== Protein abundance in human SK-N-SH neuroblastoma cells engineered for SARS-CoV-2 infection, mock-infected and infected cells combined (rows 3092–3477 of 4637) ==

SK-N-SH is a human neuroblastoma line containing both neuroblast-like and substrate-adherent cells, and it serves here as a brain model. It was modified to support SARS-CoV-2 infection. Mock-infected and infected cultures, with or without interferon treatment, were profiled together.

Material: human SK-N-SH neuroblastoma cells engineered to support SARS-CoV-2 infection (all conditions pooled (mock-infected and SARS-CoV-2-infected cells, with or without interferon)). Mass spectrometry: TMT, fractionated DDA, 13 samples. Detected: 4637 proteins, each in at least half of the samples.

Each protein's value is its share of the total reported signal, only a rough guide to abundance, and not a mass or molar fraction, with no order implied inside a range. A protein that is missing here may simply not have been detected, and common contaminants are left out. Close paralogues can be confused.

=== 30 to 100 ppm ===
ABHD10 (Palmitoyl-protein thioesterase ABHD10, mitochondrial); ACACA (Acetyl-CoA carboxylase 1); AP2S1 (AP-2 complex subunit sigma); AP3M1 (AP-3 complex subunit mu-1); ARL2 (ADP-ribosylation factor-like protein 2); ARSB (Arylsulfatase B); CAP2 (Adenylyl cyclase-associated protein 2); CCDC137 (Coiled-coil domain-containing protein 137); CDC42EP1 (Cdc42 effector protein 1); CDH11 (Cadherin-11); CDK9 (Cyclin-dependent kinase 9); CDKN2AIP (CDKN2A-interacting protein); COIL (Coilin); COX19 (Cytochrome c oxidase assembly protein COX19); CRELD1 (Protein disulfide isomerase CRELD1); CYB5A (Cytochrome b5); DDX31 (ATP-dependent DNA helicase DDX31); ECHDC1 (Ethylmalonyl-CoA decarboxylase); ELP1 (Elongator complex protein 1); FAF1 (FAS-associated factor 1); FAH (Fumarylacetoacetase); FMNL2 (Formin-like protein 2); FNDC3B (Fibronectin type III domain-containing protein 3B); FTO (Alpha-ketoglutarate-dependent dioxygenase FTO); GDAP2 (Ganglioside-induced differentiation-associated protein 2); H2AC21 (Histone H2A type 2-B).
HABP4 (Intracellular hyaluronan-binding protein 4); L3HYPDH (Trans-3-hydroxy-L-proline dehydratase); LACTB (Serine beta-lactamase-like protein LACTB, mitochondrial); MAGT1 (Dolichyl-diphosphooligosaccharide--protein glycosyltransferase subunit MAGT1); MAP7 (Ensconsin); MCCC1 (Methylcrotonoyl-CoA carboxylase subunit alpha, mitochondrial); MED15 (Mediator of RNA polymerase II transcription subunit 15); MICU1 (Calcium uptake protein 1, mitochondrial); MKKS (Alternative protein MKKS); MRPL21 (Large ribosomal subunit protein bL21m); MT1E/MT1L/MT1B/… (Metallothionein-1E); NAB2 (NGFI-A-binding protein 2); NADK2 (NAD kinase 2, mitochondrial); NFIC (Nuclear factor 1 C-type); NUP133 (Nuclear pore complex protein Nup133); OGA (Protein O-GlcNAcase); PACSIN3 (Protein kinase C and casein kinase substrate in neurons protein 3); PALM (Paralemmin-1); PDCL (Phosducin-like protein); PIR (Pirin); POLB (DNA polymerase beta); PPIE (Peptidyl-prolyl cis-trans isomerase E); PSME3IP1 (PSME3-interacting protein); PWP1 (Periodic tryptophan protein 1 homolog); QNG1 (Queuosine 5'-phosphate N-glycosylase/hydrolase); RFC5 (Replication factor C subunit 5).
RGS10 (Regulator of G-protein signaling 10); ROMO1 (Reactive oxygen species modulator 1); SEL1L (Protein sel-1 homolog 1); SHOC2 (Leucine-rich repeat protein SHOC-2); SIRT1 (NAD-dependent protein deacetylase sirtuin-1); SLC27A4 (Long-chain fatty acid transport protein 4); SMARCD2 (SWI/SNF-related matrix-associated actin-dependent regulator of chromatin subfamily D member 2); SMG8 (Nonsense-mediated mRNA decay factor SMG8); SRC (Proto-oncogene tyrosine-protein kinase Src); STAMBPL1 (AMSH-like protease); SUPT4H1 (Transcription elongation factor SPT4); TEAD1/TEAD4/TEAD3/… (Transcriptional enhancer factor TEF-1); TRIP6 (Thyroid receptor-interacting protein 6); TRMT5 (tRNA (guanine(37)-N(1))-methyltransferase); TSTD1 (Thiosulfate:glutathione sulfurtransferase); UBE2S (Ubiquitin-conjugating enzyme E2 S); ZFP36L2 (mRNA decay activator protein ZFP36L2).

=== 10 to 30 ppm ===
ACAA1 (3-ketoacyl-CoA thiolase, peroxisomal); ACP2 (Lysosomal acid phosphatase); ACTA2/ACTG2 (Actin, aortic smooth muscle); ACTR1B (Beta-centractin); ADAM17 (Disintegrin and metalloproteinase domain-containing protein 17); ADAP1 (Arf-GAP with dual PH domain-containing protein 1); AFDN (Afadin); AFG2B (ATPase family gene 2 protein homolog B); AGAP3 (Arf-GAP with GTPase, ANK repeat and PH domain-containing protein 3); AGO3/AGO4 (Protein argonaute-3); AGRN (Agrin); AKR1C1/AKR1C3 (Aldo-keto reductase family 1 member C1); AKT3 (RAC-gamma serine/threonine-protein kinase); ALDH4A1 (Delta-1-pyrroline-5-carboxylate dehydrogenase, mitochondrial); ALG1 (Chitobiosyldiphosphodolichol beta-mannosyltransferase); ALG13 (UDP-N-acetylglucosamine transferase subunit ALG13); ANK2 (Ankyrin-2); ANKRD28 (Serine/threonine-protein phosphatase 6 regulatory ankyrin repeat subunit A); ANKS1A (Ankyrin repeat and SAM domain-containing protein 1A); ANLN (Anillin); ANO6 (Anoctamin-6); APPL1 (DCC-interacting protein 13-alpha).
ARF6 (ADP-ribosylation factor 6); ARID1B (AT-rich interactive domain-containing protein 1B); AS3MT (Arsenite methyltransferase); ATG16L1 (Autophagy-related protein 16-1); ATG5 (Autophagy protein 5); ATP11C (Phospholipid-transporting ATPase IG); ATP6V0D1 (V-type proton ATPase subunit d 1); AUTS2 (Autism susceptibility gene 2 protein); BAIAP2 (BAR/IMD domain-containing adapter protein 2); BCAT2 (Branched-chain-amino-acid aminotransferase, mitochondrial); BORCS6 (BLOC-1-related complex subunit 6); C7orf25 (UPF0415 protein C7orf25); CAAP1 (Caspase activity and apoptosis inhibitor 1); CAMSAP1 (Calmodulin-regulated spectrin-associated protein 1); CASP8 (Caspase-8); CCS (Copper chaperone for superoxide dismutase); CDC26 (Anaphase-promoting complex subunit CDC26); CDC42EP4 (Cdc42 effector protein 4); CDK6 (Cyclin-dependent kinase 6); CEMIP (Cell migration-inducing and hyaluronan-binding protein); CEP43 (Centrosomal protein 43); CHCHD5 (Coiled-coil-helix-coiled-coil-helix domain-containing protein 5).
CHMP6 (Charged multivesicular body protein 6); CHP1 (Calcineurin B homologous protein 1); CHST14 (Carbohydrate sulfotransferase 14); CLPTM1 (Putative lipid scramblase CLPTM1); CMBL (Carboxymethylenebutenolidase homolog); COA4 (Cytochrome c oxidase assembly factor 4 homolog, mitochondrial); COMMD4 (COMM domain-containing protein 4); COMMD5 (COMM domain-containing protein 5); COMMD9 (COMM domain-containing protein 9); COX7B (Cytochrome c oxidase subunit 7B, mitochondrial); CPD (Carboxypeptidase D); CRACD (Capping protein-inhibiting regulator of actin dynamics); CRIPT (Cysteine-rich PDZ-binding protein); CTIF (CBP80/20-dependent translation initiation factor); CUL5 (Cullin-5); DCLK1 (Serine/threonine-protein kinase DCLK1); DLGAP4 (Disks large-associated protein 4); DNAJA3 (DnaJ homolog subfamily A member 3, mitochondrial); DNAJC17 (DnaJ homolog subfamily C member 17); DPY30 (Protein dpy-30 homolog); DVL2 (Segment polarity protein dishevelled homolog DVL-2); E2F4/E2F5 (Transcription factor E2F4).
ECE1 (Endothelin-converting enzyme 1); EDEM3 (ER degradation-enhancing alpha-mannosidase-like protein 3); EEF1E1 (Eukaryotic translation elongation factor 1 epsilon-1); EHHADH (Peroxisomal bifunctional enzyme); ENDOD1 (Endonuclease domain-containing 1 protein); ENDOG (Endonuclease G, mitochondrial); ENG (Endoglin); ENOPH1 (Enolase-phosphatase E1); EPB41 (Protein 4.1); EPB41L1 (Band 4.1-like protein 1); EPS15L1 (Epidermal growth factor receptor substrate 15-like 1); EXOC8 (Exocyst complex component 8); EXOSC4 (Exosome complex component RRP41); FASTKD5 (FAST kinase domain-containing protein 5, mitochondrial); FYCO1 (FYVE and coiled-coil domain-containing protein 1); FYTTD1 (UAP56-interacting factor); GABPA (GA-binding protein alpha chain); GCC2 (GRIP and coiled-coil domain-containing protein 2); GGA1 (ADP-ribosylation factor-binding protein GGA1); GLA (Alpha-galactosidase A); GLE1 (mRNA export factor GLE1); GNB1L (Guanine nucleotide-binding protein subunit beta-like protein 1).
GPHN (Gephyrin); GREM1 (Gremlin-1); GSPT2 (Eukaryotic peptide chain release factor GTP-binding subunit ERF3B); GSTT2B/GSTT2 (Glutathione S-transferase theta-2B); GSTZ1 (Maleylacetoacetate isomerase); GTF2A2 (Transcription initiation factor IIA subunit 2); GUK1 (Guanylate kinase); HEATR1 (HEAT repeat-containing protein 1); HEATR5B (HEAT repeat-containing protein 5B); HM13 (Signal peptide peptidase); HMG20A (High mobility group protein 20A); HSD11B1 (11-beta-hydroxysteroid dehydrogenase 1); HSPA13 (Heat shock 70 kDa protein 13); HSPBP1 (Hsp70-binding protein 1); HTRA1 (Serine protease HTRA1); IFT22 (Intraflagellar transport protein 22 homolog); IGFBP4 (Insulin-like growth factor-binding protein 4); IKBKG (NF-kappa-B essential modulator); INTS12 (Integrator complex subunit 12); IQGAP2 (Ras GTPase-activating-like protein IQGAP2); IQSEC1 (IQ motif and SEC7 domain-containing protein 1); ISG15 (Ubiquitin-like protein ISG15).
IVNS1ABP (Influenza virus NS1A-binding protein); JCAD (Junctional cadherin 5-associated protein); JUP (Junction plakoglobin); KIF13B (Kinesin-like protein KIF13B); KIF23 (Kinesin-like protein KIF23); KIF3A (Kinesin-like protein KIF3A); KLC4 (Kinesin light chain 4); KNOP1 (Lysine-rich nucleolar protein 1); KTI12 (Protein KTI12 homolog); LAMTOR4 (Ragulator complex protein LAMTOR4); LARP4B (La-related protein 4B); LARS2 (Leucine--tRNA ligase, mitochondrial); LCLAT1 (Lysocardiolipin acyltransferase 1); LDAH (Lipid droplet-associated hydrolase); LIMS3 (LIM and senescent cell antigen-like-containing domain protein); LPCAT1 (Lysophosphatidylcholine acyltransferase 1); LSAMP (Limbic system-associated membrane protein); LSM1 (U6 snRNA-associated Sm-like protein LSm1); LTV1 (Protein LTV1 homolog); LYSMD2 (LysM and putative peptidoglycan-binding domain-containing protein 2); MAGEA10/MAGEA4/MAGEA9 (Melanoma-associated antigen 10); MAIP1 (m-AAA protease-interacting protein 1, mitochondrial).
MAP1LC3A (Microtubule-associated protein 1 light chain 3 alpha); MAPRE2 (Microtubule-associated protein RP/EB family member 2); MARK1 (Serine/threonine-protein kinase MARK1); MBD1 (Methyl-CpG-binding domain protein 1); MCAT (Malonyl-CoA-acyl carrier protein transacylase, mitochondrial); MED1 (Mediator of RNA polymerase II transcription subunit 1); MEIS2/MEIS1 (Homeobox protein Meis2); METTL13 (eEF1A lysine and N-terminal methyltransferase); METTL2B/METTL2A (tRNA N(3)-cytidine methyltransferase METTL2B); MFN1 (Mitofusin-1); MIPEP (Mitochondrial intermediate peptidase); MLF2 (Myeloid leukemia factor 2); MMP2 (72 kDa type IV collagenase); MNAT1 (CDK-activating kinase assembly factor MAT1); MPG (DNA-3-methyladenine glycosylase); MRM1 (rRNA methyltransferase 1, mitochondrial); MRPL1 (Large ribosomal subunit protein uL1m); MRPL51 (Large ribosomal subunit protein mL51); MRPS12 (Small ribosomal subunit protein uS12m); MRPS14 (Small ribosomal subunit protein uS14m); MRPS17 (Small ribosomal subunit protein uS17m); MRPS2 (Small ribosomal subunit protein uS2m).
MRPS27 (Small ribosomal subunit protein mS27); MRPS33 (Small ribosomal subunit protein mS33); MRTFB (Myocardin-related transcription factor B); MTCH1 (Mitochondrial carrier homolog 1); MTMR6 (Phosphatidylinositol-3,5-bisphosphate 3-phosphatase MTMR6); MTX1 (Metaxin-1); MYO1E (Unconventional myosin-Ie); MYO5A (Unconventional myosin-Va); NCEH1 (Neutral cholesterol ester hydrolase 1); NCOR1 (Nuclear receptor corepressor 1); NCOR2 (Nuclear receptor corepressor 2); NDUFB8 (NADH dehydrogenase [ubiquinone] 1 beta subcomplex subunit 8, mitochondrial); NFYB (Nuclear transcription factor Y subunit beta); NOM1 (Nucleolar MIF4G domain-containing protein 1); NRCAM (Neuronal cell adhesion molecule); NUDT3 (Diphosphoinositol polyphosphate phosphohydrolase 1); NVL (Nuclear valosin-containing protein-like); OCRL (Inositol polyphosphate 5-phosphatase OCRL); OXA1L (Mitochondrial inner membrane protein OXA1L); PAM (Peptidyl-glycine alpha-amidating monooxygenase); PARP4 (Protein mono-ADP-ribosyltransferase PARP4); PBX2 (Pre-B-cell leukemia transcription factor 2).
PCCA (Propionyl-CoA carboxylase alpha chain, mitochondrial); PCDHGC3/PCDHGA7/PCDHGC5/… (Protocadherin gamma-C3); PCK2 (Phosphoenolpyruvate carboxykinase [GTP], mitochondrial); PDCD6 (Programmed cell death protein 6); PDPR (Pyruvate dehydrogenase phosphatase regulatory subunit, mitochondrial); PELO (Protein pelota homolog); PHAX (Phosphorylated adapter RNA export protein); PHF23 (PHD finger protein 23); PHOX2A/PHOX2B (Paired mesoderm homeobox protein 2A); PHYHIPL (Phytanoyl-CoA hydroxylase-interacting protein-like); PI4KB (Phosphatidylinositol 4-kinase beta); PIGK (GPI-anchor transamidase); PIK3C2A (Phosphatidylinositol 4-phosphate 3-kinase C2 domain-containing subunit alpha); PLAU (Urokinase-type plasminogen activator); PLOD2 (Procollagen-lysine,2-oxoglutarate 5-dioxygenase 2); POLR1G (DNA-directed RNA polymerase I subunit RPA34); PPCS (Phosphopantothenate--cysteine ligase); PPFIA1/PPFIA2/PPFIA3/… (Liprin-alpha-1); PPOX (Protoporphyrinogen oxidase); PPP2R1B (Serine/threonine-protein phosphatase 2A 65 kDa regulatory subunit A beta isoform); PPP4R1 (Serine/threonine-protein phosphatase 4 regulatory subunit 1); PRKAB1 (5'-AMP-activated protein kinase subunit beta-1).
PRORP (Mitochondrial ribonuclease P catalytic subunit); PRPF18 (Pre-mRNA-splicing factor 18); PSTPIP2 (Proline-serine-threonine phosphatase-interacting protein 2); PTCD1 (Pentatricopeptide repeat-containing protein 1, mitochondrial); PTGFRN (Prostaglandin F2 receptor negative regulator); PTGR2 (Prostaglandin reductase 2); PTGS2 (Prostaglandin G/H synthase 2); PURB (Transcriptional regulator protein Pur-beta); PYCR3 (Pyrroline-5-carboxylate reductase 3); RAB11FIP5 (Rab11 family-interacting protein 5); RAB32 (Ras-related protein Rab-32); RABGAP1L (Rab GTPase-activating protein 1-like, isoform 10); RABGEF1 (Rab5 GDP/GTP exchange factor); RABGGTA (Geranylgeranyl transferase type-2 subunit alpha); RACGAP1 (Rac GTPase-activating protein 1); RAD23A (UV excision repair protein RAD23 homolog A); RANBP9 (Ran-binding protein 9); RAPH1 (Ras-associated and pleckstrin homology domains-containing protein 1); RBIS (Ribosomal biogenesis factor); RBM19 (Probable RNA-binding protein 19); RBM47 (RNA-binding protein 47); RBMXL1 (RNA binding motif protein, X-linked-like-1).
RBPMS (RNA-binding protein with multiple splicing); RCOR1 (REST corepressor 1); RDH14 (Retinol dehydrogenase 14); RILPL1 (RILP-like protein 1); RIN1 (Ras and Rab interactor 1); RINT1 (RAD50-interacting protein 1); RIPK1 (Receptor-interacting serine/threonine-protein kinase 1); RNASEH1 (Ribonuclease H1); RNF181 (E3 ubiquitin-protein ligase RNF181); RPP30 (Ribonuclease P protein subunit p30); RWDD4 (RWD domain-containing protein 4); S100A16 (Protein S100-A16); SAMD4B (Protein Smaug homolog 2); SAP30 (Histone deacetylase complex subunit SAP30); SCAF4 (SR-related and CTD-associated factor 4); SCAMP2 (Secretory carrier-associated membrane protein 2); SDE2 (Splicing regulator SDE2); SEC14L2 (SEC14-like protein 2); SEH1L (Nucleoporin SEH1); SELENOM (Selenoprotein M); SEZ6L2 (Seizure 6-like protein 2); SGTB (Small glutamine-rich tetratricopeptide repeat-containing protein beta).
SHFL (Shiftless antiviral inhibitor of ribosomal frameshifting protein); SIPA1L3 (Signal-induced proliferation-associated 1-like protein 3); SLC25A20 (Mitochondrial carnitine/acylcarnitine carrier protein); SLC35B2 (Adenosine 3'-phospho 5'-phosphosulfate transporter 1); SLC39A7 (Zinc transporter SLC39A7); SLC4A7 (Sodium bicarbonate cotransporter 3); SLU7 (Pre-mRNA-splicing factor SLU7); SLX9 (Ribosome biogenesis protein SLX9 homolog); SMARCAD1 (SWI/SNF-related matrix-associated actin-dependent regulator of chromatin subfamily A containing DEAD/H box 1); SMC6 (Structural maintenance of chromosomes protein 6); SMPD4 (Sphingomyelin phosphodiesterase 4); SNAPIN (SNARE-associated protein Snapin); SNRNP27 (U4/U6.U5 small nuclear ribonucleoprotein 27 kDa protein); SNTB2 (Beta-2-syntrophin); SP3 (Transcription factor Sp3); SPAG7 (Sperm-associated antigen 7); SPECC1 (Cytospin-B); SPEN (Msx2-interacting protein); STK38L (Serine/threonine-protein kinase 38-like); STRBP (Spermatid perinuclear RNA-binding protein); STRIP1 (Striatin-interacting protein 1); STRN3 (Striatin-3).
STX6 (Syntaxin-6); STX8 (Syntaxin-8); SUN2 (SUN domain-containing protein 2); SURF2 (Surfeit locus protein 2); SYMPK (Symplekin); SYNJ2 (Synaptojanin-2); TANC1 (Protein TANC1); TARS2 (Threonine--tRNA ligase, mitochondrial); TCF4 (Transcription factor 4); TFIP11 (Tuftelin-interacting protein 11); TIMM29 (Mitochondrial import inner membrane translocase subunit Tim29); TIMMDC1 (Complex I assembly factor TIMMDC1, mitochondrial); TLE2/TLE1 (Transducin-like enhancer protein 2); TM9SF2 (Transmembrane 9 superfamily member 2); TNIK (TRAF2 and NCK-interacting protein kinase); TP53RK (EKC/KEOPS complex subunit TP53RK); TPP1 (Tripeptidyl-peptidase 1); TRAFD1 (TRAF-type zinc finger domain-containing protein 1); TRIM21 (E3 ubiquitin-protein ligase TRIM21); TRIM32 (E3 ubiquitin-protein ligase TRIM32); TRIP12 (E3 ubiquitin-protein ligase TRIP12); UBE2C (Ubiquitin-conjugating enzyme E2 C).
UBE2G1 (Ubiquitin-conjugating enzyme E2 G1); UBE2R2/CDC34 (Ubiquitin-conjugating enzyme E2 R2); UBE2T (Ubiquitin-conjugating enzyme E2 T); UBE4B (Ubiquitin conjugation factor E4 B); UNC119B (Protein unc-119 homolog B); UNK (RING finger protein unkempt homolog); USP16 (Ubiquitin carboxyl-terminal hydrolase 16); USP48 (Ubiquitin carboxyl-terminal hydrolase 48); VIP (VIP peptides); VIRMA (Protein virilizer homolog); VMA12 (Vacuolar ATPase assembly protein VMA12); VPS36 (Vacuolar protein-sorting-associated protein 36); WAC (WW domain-containing adapter protein with coiled-coil); WASF1 (Actin-binding protein WASF1); WASHC3 (WASH complex subunit 3); WDFY1 (WD repeat and FYVE domain-containing protein 1); WDR33 (pre-mRNA 3' end processing protein WDR33); WDR74 (WD repeat-containing protein 74); WNT5A (Protein Wnt-5a); XAB2 (Pre-mRNA-splicing factor SYF1); XRN1 (5'-3' exoribonuclease 1); YARS2 (Tyrosine--tRNA ligase, mitochondrial).
YBEY (Endoribonuclease YbeY); YTHDC1 (YTH domain-containing protein 1); ZCCHC7 (Zinc finger CCHC domain-containing protein 7); ZFYVE19 (Abscission/NoCut checkpoint regulator); ZMYM2 (Zinc finger MYM-type protein 2); ZNF22 (Zinc finger protein 22); ZNF280C (Zinc finger protein 280C); ZNF423/ZNF521 (Zinc finger protein 423); ZNF791/ZNF93/ZNF844/… (Zinc finger protein 791).